Title: Mus musculus Mbl2 (Mannose-binding protein C)

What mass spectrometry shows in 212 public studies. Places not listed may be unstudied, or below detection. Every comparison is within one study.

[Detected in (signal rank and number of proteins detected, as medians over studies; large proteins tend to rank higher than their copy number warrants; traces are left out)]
ascites; #130 of 1500 (2 studies, 110 to 140)
blood plasma; #92 of 440 (19 studies, middle half 72 to 110)
synovial fluid; #210 of 2000 (1 study)
blood serum; #92 of 350 (7 studies, 37 to 110)
urine; #210 of 1300 (2 studies, 150 to 260)
hepatocytes; #520 of 5300 (4 studies, 320 to 1400)
blood plasma (Mus musculus with Candida albicans); #140 of 300 (1 study)
peritoneal fluid; #100 of 160 (1 study)
efferent mesenteric lymph; #170 of 350 (1 study)
primary hepatocytes; #680 of 4900 (2 studies, 410 to 950)
afferent mesenteric lymph; #200 of 330 (1 study)
amniotic fluid; #270 of 530 (1 study)
cecal submucosal edema; #600 of 2100 (1 study)
feces (microbial community with Mus musculus); #380 of 750 (1 study)
embryo; #1200 of 5700 (1 study)
liver; #1300 of 4800 (85 studies, middle half 1000 to 1600)
bloodstream-form parasites (Trypanosoma brucei brucei with Mus musculus); #1600 of 5300 (1 study)
cecal contents (microbial community with Mus musculus); #1100 of 1800 (1 study)
cerebrospinal fluid; #1200 of 2000 (2 studies, 960 to 1400)
tendon; #1600 of 3600 (1 study)
aorta; #1800 of 4400 (3 studies, 990 to 2400)
bronchoalveolar lavage fluid; #1200 of 1900 (2 studies, 490 to 1900)
kidney glomerulus; #2600 of 8800 (1 study)
quadriceps muscle; #1800 of 4000 (1 study)
epididymal white adipose tissue; #2400 of 6200 (3 studies, 2100 to 4000)
subcutaneous white adipose tissue; #2400 of 6100 (3 studies, 2300 to 2700)
glomerulus; #2400 of 6100 (5 studies, 1000 to 4100)
gonadal adipose tissue; #2700 of 6400 (1 study)
lung; #2700 of 6300 (11 studies, middle half 2200 to 3200)
right ventricle; #2100 of 3600 (2 studies, 1000 to 3100)
kidney; #2700 of 6000 (9 studies, middle half 2500 to 3600)
right atrium; #2700 of 5500 (2 studies, 2400 to 3000)
left atrium; #2700 of 5300 (2 studies, 2400 to 3000)
heart; #2600 of 4600 (15 studies, middle half 2000 to 3200)
heart left ventricle; #2900 of 5100 (1 study)
visceral adipose tissue; #3200 of 6300 (2 studies, 2300 to 4100)
brown adipose tissue; #3000 of 5600 (6 studies, 2300 to 4300)
small intestine epithelium; #2800 of 4900 (1 study)
ovary; #3200 of 5900 (1 study)
spleen; #3300 of 6600 (7 studies, 2200 to 5600)
skeletal muscle; #2500 of 3800 (3 studies, 2100 to 3800)
soleus muscle; #2800 of 4500 (2 studies, 2300 to 3300)
left ventricle; #3000 of 4900 (3 studies, 1100 to 3400)
subcutaneous adipose tissue; #3400 of 6200 (2 studies, 2600 to 4200)
full-grown oocytes; #2900 of 4200 (1 study)
sperm; #3000 of 4600 (2 studies, 2700 to 3300)
sciatic nerve; #3800 of 7000 (3 studies, 2700 to 4100)
blood myeloid cells; #3500 of 6000 (1 study)
diaphragm; #3500 of 6100 (1 study)
bone marrow; #4000 of 7600 (2 studies, 2800 to 5200)
colon; #4000 of 7500 (1 study)
thoracic aorta; #4300 of 7900 (1 study)
jejunum; #4200 of 7600 (2 studies, 1700 to 6700)
intestine; #4200 of 7600 (3 studies, 1300 to 4800)
adipose tissue; #3900 of 6500 (1 study)
neuroblastoma tumor; #4600 of 8200 (2 studies, 4100 to 5100)
mammary xenograft tumor (Homo sapiens with Mus musculus); #4700 of 8100 (1 study)
pancreas; #4800 of 7900 (1 study)
small intestine; #4600 of 6900 (1 study)
paw skin; #4600 of 6900 (2 studies, 4500 to 4700)
glomeruli; #5900 of 9700 (1 study)

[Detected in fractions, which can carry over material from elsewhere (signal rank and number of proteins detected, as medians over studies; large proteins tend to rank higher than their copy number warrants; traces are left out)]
primary hepatocytes, culture medium; #150 of 2900 (1 study)
blood plasma, extracellular vesicles; #140 of 1500 (3 studies, 68 to 260)
blood serum, depleted of abundant proteins; #130 of 780 (3 studies, 130 to 280)
blood serum, VLDL; #160 of 960 (1 study)
blood serum, chylomicrons; #92 of 320 (1 study)
blood serum, glycoprotein enrichment; #150 of 600 (1 study)
blood serum, HDL; #150 of 610 (1 study)
liver, cytoplasm; #990 of 6600 (1 study)
liver, mitochondria; #700 of 2600 (2 studies, 680 to 710)
lung, extracellular vesicles; #760 of 2600 (1 study)

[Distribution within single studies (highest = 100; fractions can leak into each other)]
liver 100, kidney 24, brain 12
liver 100, heart 25, kidney 21, skeletal muscle 21, down to brain 5

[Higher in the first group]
high-fat diet vs normal chow diet — aorta arch of adult male Ldlr-/- mice — 2.1× (n=5)
LmnaG609G/G609G progeria (Mmp13+/+) vs wild type — aortic arch of 10-week-old mice (formalin-fixed, paraffin-embedded) — 4.6× (n=5)
adenine-induced chronic kidney disease vs control diet, both vehicle-treated — tibial bone marrow of adult male C57BL/6JCrl mice — 1.8× (n=5)
high-fat diet vs normal chow diet — interscapular brown adipose tissue of mice — 1.5× (n=4)
DSS colitis day 10 vs healthy — decellularized extracellular matrix of colon from mice — 4.1× (n=5)
nephrin immunization vs PBS control — isolated glomeruli from kidneys of mice — 4× (n=6)
wild-type Citrobacter rodentium infection vs uninfected — intestinal epithelial cells isolated from the colon of mice — 1.3× (n=2)
DEN-induced tumor vs saline-treated liver — mitochondria isolated from liver of adult C3H/HeJ mice — 2.4× (n=8)
DEN-induced tumor vs nontumor tissue of DEN-treated mice — mitochondria isolated from liver of adult C3H/HeJ mice — 2.3× (n=9)
SEKI melanoma xenograft cachexia vs tumour-free controls, females — liver of BALB/c nude mice — 1.6× (n=2)
HPRT1 DsiRNA lipid nanoparticles vs no lipid nanoparticles, wild type — liver of mice — 2.1× (n=3)
4 weeks vs 1 week of age — liver of C57BL/6J mice — 1.9× (n=10)
hepatocyte Tsc1 knockout with RagA GTP vs wild type — livers of adult female mice after 24 h fasting — 2× (n=4)
hepatocyte-specific Atg7 knockout vs control — cytoplasmic fraction of livers from 3-month-old C57BL/6 mice — 2.6×
bleomycin (21 days) vs PBS, in wild type — lung of adult C57BL/6J mice — 1.3× (n=3)
cerulein-induced acute pancreatitis vs sham — pancreas of mice — 3.4× (n=6)
treated vs untreated — proximal colon of mice — 2.3× (n=8)
4 weeks vs 1 week of age — spleen of C57BL/6J mice — 2.2× (n=10)
smooth muscle-specific LRP1 knockout vs wild type — superior mesenteric artery of 14-week-old mice — quantified only in LRP1 knockout (n=4)
corneal abrasion (18 h) vs basal, in Pax6+/- mutant mice — tears of adult female mice — quantified only in Female mutant abraded (n=5)

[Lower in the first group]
day 17 vs day 15 — amniotic fluid of mouse fetuses — 3.8× (n=3)
day 17 vs day 11 — amniotic fluid of mouse fetuses — 8.1× (n=3)
LPS (4 h) vs saline — top7-abundant-protein-depleted plasma of C57BL/6J mice — 2.2× (n=3)
Candida albicans infection vs naive, in wild-type mice — blood plasma of C57BL/6J wild-type mice — 13× (n=6)
Candida albicans infection vs naive, in TCRα-deficient mice — blood plasma of TCRα-deficient mice — 3.7× (n=6)
yeast infection (72 h) vs naive, in wild-type mice — blood plasma of 8-week-old C57BL/6J wild-type mice — 13× (n=6)
yeast infection (72 h) vs naive, in TCRα-knockout mice — blood plasma of 8-week-old TCRα-knockout mice — 3.7× (n=6)
5 days after Trypanosoma brucei brucei infection vs before infection, in control Black mice — blood plasma of C57BL/6 (Black) mice — 3.5× (n=4)
5 days after Trypanosoma brucei brucei infection vs before infection, in haptoglobin-knockout mice — blood plasma of haptoglobin-knockout mice — 2.6× (n=4)
12 days after Trypanosoma brucei brucei infection vs before infection, in control Black mice — blood plasma of C57BL/6 (Black) mice — 2.3× (n=3)
12 days after Trypanosoma brucei brucei infection vs before infection, in haptoglobin-knockout mice — blood plasma of haptoglobin-knockout mice — 1.7× (n=3)
malaria-associated ARDS at 7 days post-infection vs uninfected control — serum of adult male DBA/2 mice — 2.9× (n=4)
malaria-associated ARDS at 9 days post-infection vs uninfected control — serum of adult male DBA/2 mice — 5.7× (n=4)
malaria-associated ARDS at 9 days post-infection vs uninfected control — DTT/ACN-treated serum of adult male DBA/2 mice — quantified only in control (n=4)
malaria-associated ARDS at 7 days post-infection vs uninfected control — TCA/acetone-precipitated serum of adult male DBA/2 mice — 6.3× (n=4)
malaria-associated ARDS at 9 days post-infection vs uninfected control — TCA/acetone-precipitated serum of adult male DBA/2 mice — 5.7× (n=4)
heterozygous Chchd10 mutant knock-in vs wild type — heart tissue of mice — 1.4× (n=4)
Alpk3 W1538X mutant (control AAV9) vs wild type — hearts of adult C57BL/6J mice — 1.9× (n=5)
TGFB1 vs untreated, in wild-type hepatocytes — conditioned medium (secretome) of cultured wild-type mouse hepatocytes — 4.6× (n=4)
TGFB1 vs untreated, in c-Rel knockout hepatocytes — conditioned medium (secretome) of cultured c-Rel knockout mouse hepatocytes — 2.9× (n=4)
late 1-cell embryo vs MII oocyte — mouse oocytes and preimplantation embryos — quantified only in MII oocyte (n=3)
Apc/Smad4 intestinal cancer cachexia vs wild-type littermates, females — liver of C57BL/6N-background mice — 1.6× (n=2)
Suox knockout vs wild type — liver of mice — 2× (n=5)
liver-specific Lonp1 knockout vs wild type — liver of mice — 1.8× (n=3)
4F mini-oocytes (day 21) vs in vivo fully grown oocytes — oocyte-like cells (mini-oocytes) induced in culture from mouse embryonic stem cells vs fully grown oocytes collected from ovaries of mice — 9.8× (n=3)

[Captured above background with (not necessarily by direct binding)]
ER-targeted TurboID vs control AAV — streptavidin pull-downs of blood plasma from mice with hepatocyte-targeted AAV-TBG TurboID — 11× (n=3)
membrane-tethered TurboID vs control AAV — streptavidin pull-downs of blood plasma from mice with hepatocyte-targeted AAV-TBG TurboID — 10× (n=3)

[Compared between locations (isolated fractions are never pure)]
kidney vs brain — Mus musculus — 2× higher (n=2)
kidney vs liver, ZT4 — Mus musculus nuclear extract — 3.4× lower (n=3)
kidney vs liver, ZT7 — Mus musculus nuclear extract — 4× lower (n=3)
kidney vs liver, ZT10 — Mus musculus nuclear extract — 4.9× lower (n=3)
liver vs brain — Mus musculus — 8.5× higher (n=2)
right atrium vs right ventricle — heart tissue of mice — 2.2× higher (n=3)
tendon vs central muscle — soleus muscle of mice, dissected into parts — 4.5× higher (n=4)
tendon vs muscle-tendon junction — soleus muscle of mice, dissected into parts — 5.2× higher (n=4)